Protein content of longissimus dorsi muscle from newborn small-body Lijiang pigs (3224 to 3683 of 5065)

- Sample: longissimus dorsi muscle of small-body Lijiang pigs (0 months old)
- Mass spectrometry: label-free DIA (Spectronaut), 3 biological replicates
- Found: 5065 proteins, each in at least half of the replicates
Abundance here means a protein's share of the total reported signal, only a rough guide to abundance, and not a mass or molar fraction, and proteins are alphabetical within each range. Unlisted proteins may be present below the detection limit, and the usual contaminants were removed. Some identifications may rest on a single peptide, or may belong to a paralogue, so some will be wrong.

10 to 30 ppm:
gene	description
ABCB10	ATP binding cassette subfamily B member 10
ABRAXAS2	abraxas 2, BRISC complex subunit
ACACA	acetyl-CoA carboxylase alpha
ACE	Angiotensin-converting enzyme
ACOX3	acyl-CoA oxidase 3, pristanoyl
ACSS1	acyl-CoA synthetase short chain family member 1
ADAL	adenosine deaminase like
ADD2	adducin 2
ADSS2	adenylosuccinate synthase 2
AIP	aryl hydrocarbon receptor interacting protein
AKAP8	A-kinase anchoring protein 8
ALDH1A2	aldehyde dehydrogenase 1 family member A2
ALKBH5	alkB homolog 5, RNA demethylase
APBB2	amyloid beta protein binding family B member 2
ARFGAP1	ADP ribosylation factor GTPase activating protein 1
ARFGAP3	ADP ribosylation factor GTPase activating protein 3
ARHGAP35	Rho GTPase activating protein 35
ARHGEF7	Rho guanine nucleotide exchange factor 7
ASMTL	acetylserotonin O-methyltransferase like
ATG2B	autophagy related 2B
ATL3	atlastin GTPase 3
ATP6AP1	ATPase H+ transporting accessory protein 1
ATP6V1D	ATPase H+ transporting V1 subunit D
ATP6V1G1	ATPase H+ transporting V1 subunit G1
ATPAF1	ATP synthase mitochondrial F1 complex assembly factor 1
ATPAF2	ATP synthase mitochondrial F1 complex assembly factor 2
ATXN3	ataxin 3
BAG1	BAG cochaperone 1
BCCIP	BRCA2 and CDKN1A interacting protein
BCKDK	branched chain keto acid dehydrogenase kinase
BNIP3	BCL2 interacting protein 3
BTD	biotinidase
BTK	Bruton tyrosine kinase
BTNL9	butyrophilin like 9
BVES	blood vessel epicardial substance
C11orf54	chromosome 9 C11orf54 homolog
C12orf57	chromosome 5 C12orf57 homolog
C17orf49	chromosome 12 C17orf49 homolog
C19orf47	chromosome 6 C19orf47 homolog
C5orf24	chromosome 2 C5orf24 homolog
C7	complement C7
CALCOCO1	calcium binding and coiled-coil domain 1
CAMLG	calcium modulating ligand
CAPN5	calpain 5
CAPN6	calpain 6
CASP7	caspase 7
CD14	CD14 molecule
CD248	CD248 molecule
CDC34	cell division cycle 34, ubiqiutin conjugating enzyme
CDC42BPA	CDC42 binding protein kinase alpha
CDKN1B	cyclin dependent kinase inhibitor 1B
CDKN2AIP	CDKN2A interacting protein
CDS2	CDP-diacylglycerol synthase 2
CEBPD	CCAAT enhancer binding protein delta
CEP43	centrosomal protein 43
CFAP418	cilia and flagella associated protein 418
CFI	complement factor I
CHMP2B	charged multivesicular body protein 2B
CHMP6	charged multivesicular body protein 6
CHTOP	chromatin target of PRMT1
CIAO1	cytosolic iron-sulfur assembly component 1
CIAO2B	cytosolic iron-sulfur assembly component 2B
CILP	cartilage intermediate layer protein
CISD2	CDGSH iron sulfur domain 2
CLEC14A	C-type lectin domain containing 14A
CMC1	C-X9-C motif containing 1
CNOT2	CCR4-NOT transcription complex subunit 2
CNPY4	canopy FGF signaling regulator 4
COLEC12	collectin subfamily member 12
COPS7B	COP9 signalosome subunit 7B
CP	ceruloplasmin
CPNE2	copine 2
CPSF7	cleavage and polyadenylation specific factor 7
CRABP1	cellular retinoic acid binding protein 1
CRBN	cereblon
CRELD1	cysteine rich with EGF like domains 1
CRNKL1	crooked neck pre-mRNA splicing factor 1
CRTAP	cartilage associated protein
CSAD	cysteine sulfinic acid decarboxylase
CSK	C-terminal Src kinase
CSNK2B	Casein kinase II subunit beta
CSRP2	cysteine and glycine rich protein 2
CTH	cystathionine gamma-lyase
CTNNBL1	catenin beta like 1
CTPS1	CTP synthase 1
DAPK2	death associated protein kinase 2
DCTN4	dynactin subunit 4
DDX18	DEAD-box helicase 18
DDX19B	DEAD-box helicase 19B
DDX46	DEAD-box helicase 46
DFFA	DNA fragmentation factor subunit alpha
DIP2C	disco interacting C
DNAJB11	DnaJ heat shock protein family (Hsp40) member B11
DNAJB5	DnaJ heat shock protein family (Hsp40) member B5
DNAJC30	DnaJ heat shock protein family (Hsp40) member C30
DNAJC5	DnaJ heat shock protein family (Hsp40) member C5
DNTTIP2	deoxynucleotidyltransferase terminal interacting protein 2
DOCK9	dedicator of cytokinesis 9
DPP7	dipeptidyl peptidase 7
DPY19L1	dpy-19 like C-mannosyltransferase 1
DPY30	dpy-30 histone methyltransferase complex regulatory subunit
DUSP28	dual specificity phosphatase 28
DUT	deoxyuridine triphosphatase
EEF1AKMT1	EEF1A lysine methyltransferase 1
EFEMP2	EGF containing fibulin extracellular matrix protein 2
EFL1	elongation factor like GTPase 1
EGFLAM	EGF like, fibronectin type III and laminin G domains
EIF2B2	eukaryotic translation initiation factor 2B subunit beta
EIF2S3B	eukaryotic translation initiation factor 2 subunit gamma B
ELP2	elongator acetyltransferase complex subunit 2
ELP3	elongator acetyltransferase complex subunit 3
EMC7	ER membrane protein complex subunit 7
ENAH	ENAH actin regulator
ENOSF1	enolase superfamily member 1
ENSSSCP00000001645.3	BCL2 antagonist/killer 1
ENSSSCP00000001932.2	mortality factor 4 like 1
ENSSSCP00000003631.3	
ENSSSCP00000007188.4	CD58 molecule
ENSSSCP00000010435.4	
ENSSSCP00000010737.2	
ENSSSCP00000011802.4	
ENSSSCP00000015648.2	
ENSSSCP00000016501.2	chromosome 9 C1orf21 homolog
ENSSSCP00000018662.4	
ENSSSCP00000019205.2	
ENSSSCP00000022701.4	
ENSSSCP00000022883.2	
ENSSSCP00000024566.4	
ENSSSCP00000025805.3	receptor accessory protein 6
ENSSSCP00000026195.4	
ENSSSCP00000032404.3	spindlin 1
ENSSSCP00000032670.1	
ENSSSCP00000033106.1	factor interacting with PAPOLA and CPSF1
ENSSSCP00000039547.1	
ENSSSCP00000040240.1	
ENSSSCP00000041285.1	
ENSSSCP00000041327.2	
ENSSSCP00000052067.2	
ENSSSCP00000057078.3	H3 clustered histone 7
ENSSSCP00000066201.1	SRA stem-loop interacting RNA binding protein
ENSSSCP00000066319.2	
ENSSSCP00000068726.1	
ENSSSCP00000071117.2	
ENSSSCP00000079679.1	
ENSSSCP00000081040.1	
EPB41L3	erythrocyte membrane protein band 4.1 like 3
EPB42	erythrocyte membrane protein band 4.2
EPS8	epidermal growth factor receptor pathway substrate 8
ERC1	ELKS/RAB6-interacting/CAST family member 1
ERGIC3	ERGIC and golgi 3
ETFRF1	electron transfer flavoprotein regulatory factor 1
EXOC8	exocyst complex component 8
EXOSC1	exosome component 1
EXOSC2	exosome component 2
EXOSC6	exosome component 6
EXOSC9	exosome component 9
F12	coagulation factor XII
F9	coagulation factor IX
FAM210A	family with sequence similarity 210 member A
FAM3C	FAM3 metabolism regulating signaling molecule C
FAM53C	family with sequence similarity 53 member C
FAP	fibroblast activation protein alpha
FARP1	FERM, ARH/RhoGEF and pleckstrin domain protein 1
FBXL20	F-box and leucine rich repeat protein 20
FBXO22	F-box protein 22
FGFR1OP2	FGFR1 onco partner 2
FGL2	fibrinogen like 2
FKBP8	FKBP prolyl isomerase 8
FLAD1	flavin adenine dinucleotide synthetase 1
FMC1	formation of mitochondrial complex V assembly factor 1 homolog
FNDC1	fibronectin type III domain containing 1
FNTB	farnesyltransferase, CAAX box, beta
FOCAD	focadhesin
FOXK1	forkhead box K1
FRMD3	FERM domain containing 3
GAS2	growth arrest specific 2
GEMIN5	gem nuclear organelle associated protein 5
GGPS1	geranylgeranyl diphosphate synthase 1
GMPPA	GDP-mannose pyrophosphorylase A
GOPC	golgi associated PDZ and coiled-coil motif containing
GPAA1	glycosylphosphatidylinositol anchor attachment 1
GPX8	glutathione peroxidase 8 (putative)
GTF2B	ral transcription factor IIB
GTF2I	ral transcription factor IIi
GTPBP1	GTP binding protein 1
GUSB	Beta-glucuronidase
HACL1	2-hydroxyacyl-CoA lyase 1
HARS2	histidyl-tRNA synthetase 2, mitochondrial
HCCS	holocytochrome c synthase
HDAC3	histone deacetylase 3
HDGFL2	HDGF like 2
HEXA	hexosaminidase subunit alpha
HINT3	histidine triad nucleotide binding protein 3
HMGN4	high mobility group nucleosomal binding domain 4
HNRNPLL	heteroous nuclear ribonucleoprotein L like
HOGA1	4-hydroxy-2-oxoglutarate aldolase 1
HPDL	4-hydroxyphenylpyruvate dioxygenase like
HSBP1	heat shock factor binding protein 1
HSD11B1	hydroxysteroid 11-beta dehydrogenase 1
IGFBP2	Insulin-like growth factor-binding protein 2
IMPA2	inositol monophosphatase 2
INIP	INTS3 and NABP interacting protein
IRGQ	immunity related GTPase Q
IRS1	insulin receptor substrate 1
ISG15	ISG15 ubiquitin like modifier
ISLR	immunoglobulin superfamily containing leucine rich repeat
ITGA1	integrin subunit alpha 1
ITGA2	integrin subunit alpha 2
ITGA5	integrin subunit alpha 5
ITSN1	intersectin 1
JAK1	Janus kinase 1
KDELR2	KDEL endoplasmic reticulum protein retention receptor 2
KLHL22	kelch like family member 22
LARP4	La ribonucleoprotein 4
LDHD	lactate dehydrogenase D
LIG3	DNA ligase 3
LMF2	lipase maturation factor 2
LMOD1	leiomodin 1
LPL	lipoprotein lipase
LSM12	LSM12 homolog
LSM5	LSM5 homolog, U6 small nuclear RNA and mRNA degradation associated
LVRN	laeverin
LYPLA2	lysophospholipase 2
LYRM7	LYR motif containing 7
MAGED1	Melanoma-associated antigen D1
MAGOH	mago homolog, exon junction complex subunit
MAIP1	matrix AAA peptidase interacting protein 1
MAN2C1	mannosidase alpha class 2C member 1
MAOB	monoamine oxidase B
MAP1S	microtubule associated protein 1S
MAP7D1	MAP7 domain containing 1
MAPK8IP3	mitogen-activated protein kinase 8 interacting protein 3
MBOAT7	membrane bound O-acyltransferase domain containing 7
MCFD2	multiple coagulation factor deficiency 2, ER cargo receptor complex subunit
MED20	mediator complex subunit 20
METAP1D	methionyl aminopeptidase type 1D, mitochondrial
MFN1	mitofusin 1
MGMT	O-6-methylguanine-DNA methyltransferase
MIA3	MIA SH3 domain ER export factor 3
MOCS2	molybdenum cofactor synthesis 2
MOCS3	Adenylyltransferase and sulfurtransferase MOCS3
MOGAT1	monoacylglycerol O-acyltransferase 1
MRE11	MRE11 homolog, double strand break repair nuclease
MRPL13	mitochondrial ribosomal protein L13
MRPL16	mitochondrial ribosomal protein L16
MRPL3	mitochondrial ribosomal protein L3
MRPL9	mitochondrial ribosomal protein L9
MRPS31	mitochondrial ribosomal protein S31
MRPS7	mitochondrial ribosomal protein S7
MSH4	mutS homolog 4
MT-ND6	NADH-ubiquinone oxidoreductase chain 6
MTFR1L	mitochondrial fission regulator 1 like
MTMR9	myotubularin related protein 9
MTX3	metaxin 3
MVB12B	multivesicular body subunit 12B
MZT1	mitotic spindle organizing protein 1
NCK1	NCK adaptor protein 1
NCKAP1	NCK associated protein 1
NDUFAF4	NADH:ubiquinone oxidoreductase complex assembly factor 4
NELFCD	negative elongation factor complex member C/D
NFATC1	nuclear factor of activated T cells 1
NIFK	nucleolar protein interacting with the FHA domain of MKI67
NLRX1	NLR family member X1
NR3C1	nuclear receptor subfamily 3 group C member 1
NT5DC3	5'-nucleotidase domain containing 3
NTAN1	Protein N-terminal asparagine amidohydrolase
NUBP1	NUBP iron-sulfur cluster assembly factor 1, cytosolic
NUBPL	NUBP iron-sulfur cluster assembly factor, mitochondrial
NUDCD1	NudC domain containing 1
NUDCD3	NudC domain containing 3
NUDT16	nudix hydrolase 16
NUDT18	nudix hydrolase 18
NUP107	nucleoporin 107
NUP155	nucleoporin 155
NUP58	nucleoporin 58
NUP88	nucleoporin 88
NXF1	nuclear RNA export factor 1
OGT	O-linked N-acetylglucosamine (GlcNAc) transferase
OPA3	outer mitochondrial membrane lipid metabolism regulator OPA3
OSBPL11	oxysterol binding protein like 11
OSBPL1A	oxysterol binding protein like 1A
P3H1	prolyl 3-hydroxylase 1
PACS1	phosphofurin acidic cluster sorting protein 1
PAF1	PAF1 homolog, Paf1/RNA polymerase II complex component
PARL	presenilin associated rhomboid like
PDE4D	phosphodiesterase 4D
PDE4DIP	phosphodiesterase 4D interacting protein
PDS5A	PDS5 cohesin associated factor A
PDS5B	PDS5 cohesin associated factor B
PHYH	phytanoyl-CoA 2-hydroxylase
PIGR	polymeric immunoglobulin receptor
PIGS	phosphatidylinositol glycan anchor biosynthesis class S
PITPNC1	phosphatidylinositol transfer protein cytoplasmic 1
PKN1	protein kinase N1
PKN2	protein kinase N2
PLCL2	phospholipase C like 2
PLEKHO2	pleckstrin homology domain containing O2
PLIN3	perilipin 3
PLOD3	procollagen-lysine,2-oxoglutarate 5-dioxygenase 3
PLXNB2	plexin B2
POLR2A	RNA polymerase II subunit A
POLR2E	RNA polymerase II, I and III subunit E
PON2	paraoxonase 2
PPM1G	protein phosphatase, Mg2+/Mn2+ dependent 1G
PPP1R9B	protein phosphatase 1 regulatory subunit 9B
PPP6R1	protein phosphatase 6 regulatory subunit 1
PPP6R3	protein phosphatase 6 regulatory subunit 3
PPT1	palmitoyl-protein thioesterase 1
PRKAA1	protein kinase AMP-activated catalytic subunit alpha 1
PRKAB1	protein kinase AMP-activated non-catalytic subunit beta 1
PRKACB	protein kinase cAMP-activated catalytic subunit beta
PRKCQ	protein kinase C theta
PRPF40A	pre-mRNA processing factor 40 homolog A
PRPSAP1	phosphoribosyl pyrophosphate synthetase associated protein 1
PSME4	proteasome activator subunit 4
PSMG1	proteasome assembly chaperone 1
PSMG3	proteasome assembly chaperone 3
PTK7	protein tyrosine kinase 7 (inactive)
PTPN12	protein tyrosine phosphatase non-receptor type 12
PTPN23	protein tyrosine phosphatase non-receptor type 23
PTPRG	protein tyrosine phosphatase receptor type G
PYCR3	pyrroline-5-carboxylate reductase 3
PYGB	glycogen phosphorylase B
QTRT1	queuine tRNA-ribosyltransferase catalytic subunit 1
RAB3GAP1	RAB3 GTPase activating protein catalytic subunit 1
RABEP2	rabaptin, RAB GTPase binding effector protein 2
RABGEF1	RAB guanine nucleotide exchange factor 1
RBBP9	RB binding protein 9, serine hydrolase
RBM15	RNA binding motif protein 15
RETREG3	reticulophagy regulator family member 3
RETSAT	retinol saturase
RHCG	Rh family C glycoprotein
RHOT1	ras homolog family member T1
RILP	Rab interacting lysosomal protein
RNF114	E3 ubiquitin-protein ligase RNF114
RNF126	ring finger protein 126
RNPEP	arginyl aminopeptidase
RPAP3	RNA polymerase II associated protein 3
RPS6KA5	ribosomal protein S6 kinase A5
RPUSD2	RNA pseudouridine synthase domain containing 2
RRP12	ribosomal RNA processing 12 homolog
RWDD1	RWD domain containing 1
SAFB	scaffold attachment factor B
SAP30BP	SAP30 binding protein
SART1	spliceosome associated factor 1, recruiter of U4/U6.U5 tri-snRNP
SCAMP1	Secretory carrier-associated membrane protein 1
SCAMP2	secretory carrier membrane protein 2
SCFD2	sec1 family domain containing 2
SCLY	selenocysteine lyase
SCYL2	SCY1 like pseudokinase 2
SDF2	stromal cell derived factor 2
SEC24B	SEC24 homolog B, COPII coat complex component
SEH1L	centrosomal protein 192
SEL1L	SEL1L adaptor subunit of ERAD E3 ubiquitin ligase
SELENOM	selenoprotein M
SELENOO	selenoprotein O
SELENOT	selenoprotein T
SENP8	SUMO peptidase family member, NEDD8 specific
SEPTIN6	septin 6
SESN1	sestrin 1
SF3A2	splicing factor 3a subunit 2
SFXN3	sideroflexin 3
SFXN4	sideroflexin 4
SLC25A13	solute carrier family 25 member 13
SLC27A4	solute carrier family 27 member 4
SLC2A1	Solute carrier family 2, facilitated glucose transporter member 1
SLC30A9	solute carrier family 30 member 9
SLC9A3R1	SLC9A3 regulator 1
SMAD3	Mothers against decapentaplegic homolog 3
SMCHD1	structural maintenance of chromosomes flexible hinge domain containing 1
SNAPIN	SNAP associated protein
SNRNP40	small nuclear ribonucleoprotein U5 subunit 40
SNRPF	small nuclear ribonucleoprotein polypeptide F
SNX17	sorting nexin 17
SOD3	superoxide dismutase 3
SRP72	signal recognition particle 72
STARD10	StAR related lipid transfer domain containing 10
STARD7	StAR related lipid transfer domain containing 7
STK24	serine/threonine kinase 24
STK38L	serine/threonine kinase 38 like
STX16	syntaxin 16
STXBP1	syntaxin binding protein 1
SUGP2	SURP and G-patch domain containing 2
SUOX	sulfite oxidase
SUPT16H	SPT16 homolog, facilitates chromatin remodeling subunit
SUPT4H1	SPT4 homolog, DSIF elongation factor subunit
TAB1	TGF-beta activated kinase 1 (MAP3K7) binding protein 1
TAGLN3	transgelin 3
TAOK1	TAO kinase 1
TBC1D1	TBC1 domain family member 1
TBC1D10B	TBC1 domain family member 10B
TBC1D23	TBC1 domain family member 23
TBC1D24	TBC1 domain family member 24
TBL1XR1	TBL1X/Y related 1
TBL3	transducin beta like 3
TCAF1	TRPM8 channel associated factor 1
TCOF1	treacle ribosome biosis factor 1
TECRL	trans-2,3-enoyl-CoA reductase like
TES	Testin
TEX264	testis expressed 264, ER-phagy receptor
THBD	thrombomodulin
THBS2	thrombospondin 2
THOC3	THO complex 3
TINAGL1	tubulointerstitial nephritis antigen like 1
TM6SF1	transmembrane 6 superfamily member 1
TM9SF4	transmembrane 9 superfamily member 4
TMA7	translation machinery associated 7 homolog
TMCO1	Calcium load-activated calcium channel
TNNT2	troponin T2, cardiac type
TOMM40L	translocase of outer mitochondrial membrane 40 like
TPMT	thiopurine S-methyltransferase
TRAPPC2L	trafficking protein particle complex subunit 2L
TRAPPC4	trafficking protein particle complex subunit 4
TRIP11	thyroid hormone receptor interactor 11
TRIR	telomerase RNA component interacting RNase
TRMT2A	tRNA methyltransferase 2 homolog A
TSEN54	tRNA splicing endonuclease subunit 54
TUBB3	tubulin beta 3 class III
TUBGCP2	tubulin gamma complex associated protein 2
TUBGCP3	tubulin gamma complex associated protein 3
TXNRD1	thioredoxin reductase 1
U2SURP	U2 snRNP associated SURP domain containing
UBE2B	ubiquitin conjugating enzyme E2 B
UBE4A	ubiquitination factor E4A
UCKL1	uridine-cytidine kinase 1 like 1
UEVLD	UEV and lactate/malate dehyrogenase domains
UFSP2	UFM1 specific peptidase 2
UGDH	UDP-glucose 6-dehydrogenase
UPRT	uracil phosphoribosyltransferase homolog
UQCC3	ubiquinol-cytochrome c reductase complex assembly factor 3
URI1	URI1 prefoldin like chaperone
USE1	unconventional SNARE in the ER 1
USP40	ubiquitin specific peptidase 40
VAMP7	vesicle associated membrane protein 7
VCAM1	vascular cell adhesion molecule 1
VCPKMT	valosin containing protein lysine methyltransferase
VLDLR	very low density lipoprotein receptor
VPS26B	VPS26, retromer complex component B
VPS26C	VPS26 endosomal protein sorting factor C
VPS37A	VPS37A subunit of ESCRT-I
VPS45	vacuolar protein sorting 45 homolog
VPS4B	vacuolar protein sorting 4 homolog B
VTI1B	vesicle transport through interaction with t-SNAREs 1B
WASL	WASP like actin nucleation promoting factor
WDR12	WD repeat domain 12
WDR18	WD repeat domain 18
WDR36	WD repeat domain 36
WDR4	WD repeat domain 4
WDR45B	WD repeat domain 45B
WDR5	WD repeat domain 5
YARS2	tyrosyl-tRNA synthetase 2
YIF1A	Yip1 interacting factor homolog A, membrane trafficking protein
YTHDC1	YTH domain containing 1
YTHDF2	YTH N6-methyladenosine RNA binding protein 2
ZBTB16	zinc finger and BTB domain containing 16
ZBTB8OS	zinc finger and BTB domain containing 8 opposite strand
ZC3HC1	zinc finger C3HC-type containing 1
ZFAND6	zinc finger AN1-type containing 6
ZFP91	ZFP91 zinc finger protein, atypical E3 ubiquitin ligase
ZNF185	zinc finger protein 185 with LIM domain